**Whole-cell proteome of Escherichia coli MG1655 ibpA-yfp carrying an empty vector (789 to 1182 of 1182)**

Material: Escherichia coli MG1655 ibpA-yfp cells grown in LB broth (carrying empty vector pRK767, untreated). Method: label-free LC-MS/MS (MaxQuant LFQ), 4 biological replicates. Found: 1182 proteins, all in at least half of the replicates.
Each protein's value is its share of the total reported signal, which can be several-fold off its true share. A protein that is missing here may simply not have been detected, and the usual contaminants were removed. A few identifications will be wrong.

gene	name	abundance (ppm)
thrA	Bifunctional aspartokinase/homoserine dehydrogenase 1	69
yjeI	Uncharacterized protein YjeI	69
pyrH	Uridylate kinase	69
yedD	Uncharacterized lipoprotein YedD	68
yaaA	DNA-binding and peroxide stress resistance protein YaaA	68
mscK	Mechanosensitive channel MscK	68
rihC	Non-specific ribonucleoside hydrolase RihC	68
ppiC	Peptidyl-prolyl cis-trans isomerase C	68
folX	Dihydroneopterin triphosphate 2'-epimerase	67
nupC	Nucleoside permease NupC	67
malQ	4-alpha-glucanotransferase	67
ghrA	Glyoxylate/hydroxypyruvate reductase A	67
ydcL	Uncharacterized lipoprotein YdcL	67
ynhG	Probable L,D-transpeptidase YnhG	67
ytfQ	Galactofuranose-binding protein YtfQ	67
focA	Formate channel FocA	66
ribD	Riboflavin biosynthesis protein RibD	66
pdxH	Pyridoxine/pyridoxamine 5'-phosphate oxidase	65
fucU	L-fucose mutarotase	65
glnP	Glutamine transport system permease protein GlnP	64
rseB	Sigma-E factor regulatory protein RseB	64
yheS	Probable ATP-binding protein YheS	64
ydeN	Uncharacterized sulfatase YdeN	63
aldB	Aldehyde dehydrogenase B	63
pspA	Phage shock protein A	63
mrcA	Penicillin-binding protein 1A	63
fnr	Fumarate and nitrate reduction regulatory protein	63
rsmA	Ribosomal RNA small subunit methyltransferase A	62
folD	Bifunctional protein FolD	62
mog	Molybdopterin adenylyltransferase	62
tyrB	Aromatic-amino-acid aminotransferase	62
ltaE	Low specificity L-threonine aldolase	62
queF	NADPH-dependent 7-cyano-7-deazaguanine reductase	62
eptC	Phosphoethanolamine transferase EptC	62
speE	Polyamine aminopropyltransferase	62
ravA	Regulatory ATPase RavA	62
kdgR	HTH-type transcriptional regulator KdgR	61
uxaB	Altronate oxidoreductase	61
ahr	Aldehyde reductase Ahr	61
rlmE	Ribosomal RNA large subunit methyltransferase E	61
ydcF	Protein YdcF	60
alaA	Glutamate-pyruvate aminotransferase AlaA	60
fadI	3-ketoacyl-CoA thiolase FadI	60
yicH	AsmA family protein YicH	60
copA	Copper-exporting P-type ATPase	60
yejK	Nucleoid-associated protein YejK	60
yncE	Uncharacterized protein YncE	59
pth	Peptidyl-tRNA hydrolase	59
rsgA	Small ribosomal subunit biogenesis GTPase RsgA	59
wecB	UDP-N-acetylglucosamine 2-epimerase	59
pyrC	Dihydroorotase	59
zipA	Cell division protein ZipA	59
ygjR	Uncharacterized oxidoreductase YgjR	59
qorA	Quinone oxidoreductase 1	59
cydC	Glutathione/L-cysteine transport system ATP-binding/permease protein CydC	58
yciA	Acyl-CoA thioester hydrolase YciA	58
tldD	Metalloprotease TldD	58
aer	Aerotaxis receptor	58
nuoL	NADH-quinone oxidoreductase subunit L	58
yhfA	Protein YhfA	58
fruB	Multiphosphoryl transfer protein	58
glnB	Nitrogen regulatory protein P-II 1	57
nanE	Putative N-acetylmannosamine-6-phosphate 2-epimerase	57
hisJ	Histidine-binding periplasmic protein	57
sra	Stationary-phase-induced ribosome-associated protein	57
ycjF	UPF0283 membrane protein YcjF	57
yheO	Uncharacterized protein YheO	57
yihD	Protein YihD	57
fadD	Long-chain-fatty-acid--CoA ligase	57
gltD	Glutamate synthase [NADPH] small chain	56
speB	Agmatinase	56
msrB	Peptide methionine sulfoxide reductase MsrB	56
wecE	dTDP-4-amino-4,6-dideoxygalactose transaminase	56
tdcF	Putative reactive intermediate deaminase TdcF	56
pyrD	Dihydroorotate dehydrogenase (quinone)	56
prfA	Peptide chain release factor RF1	56
mnmE	tRNA modification GTPase MnmE	56
LHR7		56
rdgB	dITP/XTP pyrophosphatase	55
ydcH	Uncharacterized protein YdcH	54
udk	Uridine kinase	54
dcuB	Anaerobic C4-dicarboxylate transporter DcuB	54
radA	DNA repair protein RadA	54
fliI	Flagellum-specific ATP synthase	53
yeeZ	Protein YeeZ	53
moaC	Cyclic pyranopterin monophosphate synthase	53
yagU	Inner membrane protein YagU	53
katE	Catalase HPII	53
yajO	1-deoxyxylulose-5-phosphate synthase YajO	53
galT	Galactose-1-phosphate uridylyltransferase	53
cysQ	3'(2'),5'-bisphosphate nucleotidase CysQ	53
coaA	Pantothenate kinase	52
fadJ	Fatty acid oxidation complex subunit alpha	52
carB	Carbamoyl phosphate synthase large chain	52
rph	Ribonuclease PH	52
rlmL	Ribosomal RNA large subunit methyltransferase K/L	52
wzzE	ECA polysaccharide chain length modulation protein	52
mukF	Chromosome partition protein MukF	52
mscL	Large-conductance mechanosensitive channel	52
lnt	Apolipoprotein N-acyltransferase	51
minC	Septum site-determining protein MinC	51
cheY	Chemotaxis protein CheY	51
uvrB	UvrABC system protein B	50
nuoN	NADH-quinone oxidoreductase subunit N	50
yecR	Uncharacterized protein YecR	50
ykgF	Uncharacterized electron transport protein YkgF	50
ppnN	Pyrimidine/purine nucleotide 5'-monophosphate nucleosidase	50
kgtP	Alpha-ketoglutarate permease	49
rimM	Ribosome maturation factor RimM	49
oxyR	DNA-binding transcriptional dual regulator OxyR	48
tcyP	L-cystine transporter TcyP	48
ygiW	Protein YgiW	48
pdxI	Pyridoxine 4-dehydrogenase	48
yihX	Alpha-D-glucose 1-phosphate phosphatase YihX	48
pyrB	Aspartate carbamoyltransferase catalytic subunit	48
hinT	Purine nucleoside phosphoramidase	47
fruK	1-phosphofructokinase	47
ddlB	D-alanine--D-alanine ligase B	47
azoR	FMN-dependent NADH:quinone oxidoreductase	47
mltA	Membrane-bound lytic murein transglycosylase A	47
yecD	Isochorismatase family protein YecD	47
garL	5-keto-4-deoxy-D-glucarate aldolase	47
queE	7-carboxy-7-deazaguanine synthase	46
folP	Dihydropteroate synthase	46
yoaB	RutC family protein YoaB	46
fdhE	Protein FdhE	46
mppA	Periplasmic murein peptide-binding protein MppA	46
ybdG	Mechanosensing system component YbdG	46
wbbJ	Putative lipopolysaccharide biosynthesis O-acetyl transferase WbbJ	46
ytfP	Gamma-glutamylcyclotransferase family protein YtfP	46
proX	Glycine betaine/proline betaine-binding periplasmic protein	45
parE	DNA topoisomerase 4 subunit B	45
gcd	Quinoprotein glucose dehydrogenase	45
gsk	Guanosine-inosine kinase	45
aceB	Malate synthase A	45
rimP	Ribosome maturation factor RimP	44
mscM	Miniconductance mechanosensitive channel MscM	44
wecC	UDP-N-acetyl-D-mannosamine dehydrogenase	44
hypE	Carbamoyl dehydratase HypE	44
fis	DNA-binding protein Fis	44
mtfA	Mlc titration factor A	44
kdsD	Arabinose 5-phosphate isomerase KdsD	43
dcd	dCTP deaminase	43
hsdS	Type I restriction enzyme EcoKI specificity subunit	43
rstA	Transcriptional regulatory protein RstA	42
yeeN	Probable transcriptional regulatory protein YeeN	42
gor	Glutathione reductase	42
hemC	Porphobilinogen deaminase	42
yeaY	Uncharacterized lipoprotein YeaY	42
rffG	dTDP-glucose 4,6-dehydratase 2	42
hflD	High frequency lysogenization protein HflD	42
metN	Methionine import ATP-binding protein MetN	41
kdsC	3-deoxy-D-manno-octulosonate 8-phosphate phosphatase KdsC	41
fadA	3-ketoacyl-CoA thiolase FadA	41
rpoZ	DNA-directed RNA polymerase subunit omega	41
ftsE	Cell division ATP-binding protein FtsE	41
rpoN	RNA polymerase sigma-54 factor	41
narI	Respiratory nitrate reductase 1 gamma chain	41
dapB	4-hydroxy-tetrahydrodipicolinate reductase	40
orn	Oligoribonuclease	40
cnoX	Chaperedoxin	40
rlmB	23S rRNA (guanosine-2'-O-)-methyltransferase RlmB	40
uacR	Putative uric acid sigma-54-dependent transcriptional regulator UacR	40
mak	Fructokinase	40
mukE	Chromosome partition protein MukE	39
sppA	Protease 4	39
modC	Molybdenum import ATP-binding protein ModC	39
tamA	Translocation and assembly module subunit TamA	39
argT	Lysine/arginine/ornithine-binding periplasmic protein	39
kdsB	3-deoxy-manno-octulosonate cytidylyltransferase	39
mnmG	tRNA uridine 5-carboxymethylaminomethyl modification enzyme MnmG	39
uvrD	DNA helicase II	39
lolD	Lipoprotein-releasing system ATP-binding protein LolD	39
nlpE	Lipoprotein NlpE	39
dedD	Cell division protein DedD	39
mlaF	Intermembrane phospholipid transport system ATP-binding protein MlaF	38
cysI	Sulfite reductase [NADPH] hemoprotein beta-component	38
pcnB	Poly(A) polymerase I	38
mdaB	NADPH:quinone oxidoreductase MdaB	38
btuE	Thioredoxin/glutathione peroxidase BtuE	38
ybbO	Uncharacterized oxidoreductase YbbO	38
allR	HTH-type transcriptional repressor AllR	38
nadR	Trifunctional NAD biosynthesis/regulator protein NadR	38
yfaY	NMN amidohydrolase-like protein YfaY	37
rarA	Replication-associated recombination protein A	37
dcp	Dipeptidyl carboxypeptidase	37
dnaB	Replicative DNA helicase DnaB	37
patZ	Peptidyl-lysine N-acetyltransferase PatZ	37
pstB	Phosphate import ATP-binding protein PstB	37
trkA	Trk system potassium uptake protein TrkA	36
zapD	Cell division protein ZapD	36
amiC	N-acetylmuramoyl-L-alanine amidase AmiC	36
ybaL	Putative cation/proton antiporter YbaL	36
avtA	Valine--pyruvate aminotransferase	36
ftsX	Cell division protein FtsX	36
smpB	SsrA-binding protein	35
ybeL	Uncharacterized protein YbeL	35
spoT	Bifunctional (p)ppGpp synthase/hydrolase SpoT	35
glgB	1,4-alpha-glucan branching enzyme GlgB	35
tamB	Translocation and assembly module subunit TamB	35
pstS	Phosphate-binding protein PstS	35
trmA	tRNA/tmRNA (uracil-C(5))-methyltransferase	34
rsuA	Ribosomal small subunit pseudouridine synthase A	34
nhaB	Na(+)/H(+) antiporter NhaB	34
ppx	Exopolyphosphatase	34
uxaA	Altronate dehydratase	34
yegP	UPF0339 protein YegP	34
tesB	Acyl-CoA thioesterase 2	33
dgkA	Diacylglycerol kinase	33
gss	Bifunctional glutathionylspermidine synthetase/amidase	33
melA	Alpha-galactosidase	32
yfdH	Prophage bactoprenol glucosyl transferase homolog	32
yhaJ	Probable HTH-type transcriptional regulator YhaJ	32
yccF	Inner membrane protein YccF	32
LHR9_WP_001721696.1		32
yjbR	Uncharacterized protein YjbR	32
glnG	DNA-binding transcriptional regulator NtrC	32
degS	Serine endoprotease DegS	32
plsC	1-acyl-sn-glycerol-3-phosphate acyltransferase	32
dnaX	DNA polymerase III subunit tau	32
fadH	2,4-dienoyl-CoA reductase [(2E)-enoyl-CoA-producing]	32
htrL	Protein HtrL	32
rluC	Ribosomal large subunit pseudouridine synthase C	32
pldA	Phospholipase A1	32
motB	Motility protein B	32
nanT	Sialic acid transporter NanT	31
deaD	ATP-dependent RNA helicase DeaD	31
ribA	GTP cyclohydrolase-2	31
yidA	Sugar phosphatase YidA	31
lpxM	Lipid A biosynthesis myristoyltransferase	31
srlD	Sorbitol-6-phosphate 2-dehydrogenase	31
lplA	Lipoate-protein ligase A	31
ycbX	Uncharacterized protein YcbX	31
fucI	L-fucose isomerase	31
yjhU	Uncharacterized transcriptional regulator YjhU	30
flgE	Flagellar hook protein FlgE	30
yciK	Uncharacterized oxidoreductase YciK	30
rseP	Regulator of sigma-E protease RseP	30
tsaB	tRNA threonylcarbamoyladenosine biosynthesis protein TsaB	30
yqfB	N(4)-acetylcytidine amidohydrolase	30
rlmM	Ribosomal RNA large subunit methyltransferase M	30
ybhG	UPF0194 membrane protein YbhG	29
malF	Maltose/maltodextrin transport system permease protein MalF	29
glcG	Protein GlcG	29
fumC	Fumarate hydratase class II	29
mraY	Phospho-N-acetylmuramoyl-pentapeptide-transferase	29
yffS	Uncharacterized protein YffS	29
yagE	Putative 2-dehydro-3-deoxy-D-gluconate aldolase YagE	28
fdnG	Formate dehydrogenase, nitrate-inducible, major subunit	28
ftsI	Peptidoglycan D,D-transpeptidase FtsI	28
ilvE	Branched-chain-amino-acid aminotransferase	28
sbcB	Exodeoxyribonuclease I	28
gldA	Glycerol dehydrogenase	28
ycgL	Protein YcgL	28
rep	ATP-dependent DNA helicase Rep	27
ubiI	2-octaprenylphenol hydroxylase	27
purU	Formyltetrahydrofolate deformylase	27
tsaD	tRNA N6-adenosine threonylcarbamoyltransferase	27
tsaE	tRNA threonylcarbamoyladenosine biosynthesis protein TsaE	27
trpB	Tryptophan synthase beta chain	27
gutQ	Arabinose 5-phosphate isomerase GutQ	27
pfkB	ATP-dependent 6-phosphofructokinase isozyme 2	26
flhA	Flagellar biosynthesis protein FlhA	26
bolA	DNA-binding transcriptional regulator BolA	26
yafC	Uncharacterized HTH-type transcriptional regulator YafC	26
hxpB	Hexitol phosphatase B	25
hcxB	Hydroxycarboxylate dehydrogenase B	24
proP	Proline/betaine transporter	24
maa	Maltose O-acetyltransferase	24
uup	ATP-binding protein Uup	24
qmcA	Protein QmcA	24
rlmJ	Ribosomal RNA large subunit methyltransferase J	23
nanC	N-acetylneuraminic acid outer membrane channel protein NanC	23
flgI	Flagellar P-ring protein	22
cpxA	Sensor histidine kinase CpxA	22
mdoD	Glucans biosynthesis protein D	22
murI	Glutamate racemase	22
rpiR	HTH-type transcriptional regulator RpiR	22
hemG	Protoporphyrinogen IX dehydrogenase [quinone]	22
letB	Lipophilic envelope-spanning tunnel protein B	22
ycjX	Ras-like GTPase YcjX	22
ydhQ	Protein YdhQ	22
ygaM	Uncharacterized protein YgaM	22
dacB	D-alanyl-D-alanine carboxypeptidase DacB	22
ypfJ	Uncharacterized protein YpfJ	22
cheR	Chemotaxis protein methyltransferase	21
aroH	Phospho-2-dehydro-3-deoxyheptonate aldolase, Trp-sensitive	21
yceH	UPF0502 protein YceH	21
pxpC	5-oxoprolinase subunit C	21
mrdA	Peptidoglycan D,D-transpeptidase MrdA	21
ybhA	Pyridoxal phosphate phosphatase YbhA	21
cysZ	Sulfate transporter CysZ	21
tolA	Tol-Pal system protein TolA	21
zapB	Cell division protein ZapB	21
nuoK	NADH-quinone oxidoreductase subunit K	20
ubiU	Ubiquinone biosynthesis protein UbiU	20
ubiD	3-octaprenyl-4-hydroxybenzoate carboxy-lyase	20
fetB	Probable iron export permease protein FetB	20
ccmE	Cytochrome c-type biogenesis protein CcmE	20
clsA	Cardiolipin synthase A	20
fmt	Methionyl-tRNA formyltransferase	20
rbbA	Ribosome-associated ATPase	19
csqR	HTH-type transcriptional repressor CsqR	19
thiL	Thiamine-monophosphate kinase	19
lpxT	Lipid A 1-diphosphate synthase	19
pqiB	Intermembrane transport protein PqiB	19
hemE	Uroporphyrinogen decarboxylase	19
hisG	ATP phosphoribosyltransferase	19
nfrA	Bacteriophage adsorption protein A	18
nuoM	NADH-quinone oxidoreductase subunit M	18
galP	Galactose-proton symporter	18
glnE	Bifunctional glutamine synthetase adenylyltransferase/adenylyl-removing enzyme	18
cysP	Thiosulfate-binding protein	18
yrfF	Putative membrane protein IgaA homolog	18
ansA	L-asparaginase 1	18
argP	HTH-type transcriptional regulator ArgP	18
fepA	Ferrienterobactin receptor	18
purC	Phosphoribosylaminoimidazole-succinocarboxamide synthase	18
glnD	Bifunctional uridylyltransferase/uridylyl-removing enzyme	18
mlc	DNA-binding transcriptional repressor Mlc	18
nanY	2,7-anhydro-N-acetylneuraminate hydratase	18
dtpB	Dipeptide and tripeptide permease B	17
dcuR	Transcriptional regulatory protein DcuR	17
lsrB	Autoinducer 2-binding protein LsrB	17
murF	UDP-N-acetylmuramoyl-tripeptide--D-alanyl-D-alanine ligase	17
nuoH	NADH-quinone oxidoreductase subunit H	16
truB	tRNA pseudouridine synthase B	16
ppsR	Phosphoenolpyruvate synthase regulatory protein	16
secE	Protein translocase subunit SecE	16
ubiG	Ubiquinone biosynthesis O-methyltransferase	16
mhpR	DNA-binding transcriptional activator MhpR	15
mdoB	Phosphoglycerol transferase I	15
nnr	Bifunctional NAD(P)H-hydrate repair enzyme Nnr	15
era	GTPase Era	15
mrr	Type IV methyl-directed restriction enzyme EcoKMrr	15
pspB	Phage shock protein B	15
pyrF	Orotidine 5'-phosphate decarboxylase	15
yhhM	Uncharacterized protein YhhM	14
yecA	Uncharacterized protein YecA	14
btsS	Sensor histidine kinase BtsS	14
oppC	Oligopeptide transport system permease protein OppC	14
gdhA	NADP-specific glutamate dehydrogenase	14
cvrA	K(+)/H(+) antiporter NhaP2	13
sbcC	Nuclease SbcCD subunit C	13
pheA	Bifunctional chorismate mutase/prephenate dehydratase	13
ade	Adenine deaminase	13
ptsN	Nitrogen regulatory protein	13
ykgG	Uncharacterized protein YkgG	12
deoA	Thymidine phosphorylase	12
cirA	Colicin I receptor	12
LHR11_WP_001723515.1		12
ybjX	Uncharacterized protein YbjX	12
patD	Gamma-aminobutyraldehyde dehydrogenase	12
actP	Cation/acetate symporter ActP	12
aidB	Putative acyl-CoA dehydrogenase AidB	12
panZ	PanD regulatory factor	12
waaF	Lipopolysaccharide heptosyltransferase 2	11
deoR	Deoxyribose operon repressor	11
hmp	Flavohemoprotein	11
metC	Cystathionine beta-lyase MetC	11
abpB	Anti-bacteriophage protein B	11
proC	Pyrroline-5-carboxylate reductase	11
nagZ	Beta-hexosaminidase	11
purH	Bifunctional purine biosynthesis protein PurH	10
yejM	Inner membrane protein YejM	10
nsrR	HTH-type transcriptional repressor NsrR	10
waaQ	Lipopolysaccharide heptosyltransferase 3	9.9
hisB	Histidine biosynthesis bifunctional protein HisB	9.8
tolR	Tol-Pal system protein TolR	9.5
eutB	Ethanolamine ammonia-lyase large subunit	9.4
yjcZ	Uncharacterized protein YjcZ	9.4
otsA	Trehalose-6-phosphate synthase	9.4
alaC	Glutamate-pyruvate aminotransferase AlaC	9.1
lsrF	3-hydroxy-5-phosphonooxypentane-2,4-dione thiolase	9.1
nemA	N-ethylmaleimide reductase	8.9
ftsK	DNA translocase FtsK	8.6
yceF	7-methyl-GTP pyrophosphatase	8.4
metE	5-methyltetrahydropteroyltriglutamate--homocysteine methyltransferase	8
mltG	Endolytic murein transglycosylase	7.9
ybhK	Putative gluconeogenesis factor	7.9
mreC	Cell shape-determining protein MreC	7.8
miaA	tRNA dimethylallyltransferase	7.7
recJ	Single-stranded-DNA-specific exonuclease RecJ	7.3
yaiL	Uncharacterized protein YaiL	7.1
envC	Murein hydrolase activator EnvC	6.4
ulaR	HTH-type transcriptional regulator UlaR	6.2
speC/speF	Constitutive ornithine decarboxylase	5.9
tus	DNA replication terminus site-binding protein	5.6
ampD	1,6-anhydro-N-acetylmuramyl-L-alanine amidase AmpD	5.4
yeiQ	Uncharacterized oxidoreductase YeiQ	5.4
yfcC	Putative basic amino acid antiporter YfcC	4.6
psiF	Phosphate starvation-inducible protein PsiF	4.4
rmuC	DNA recombination protein RmuC	4.1
mdtA	Multidrug resistance protein MdtA	3.3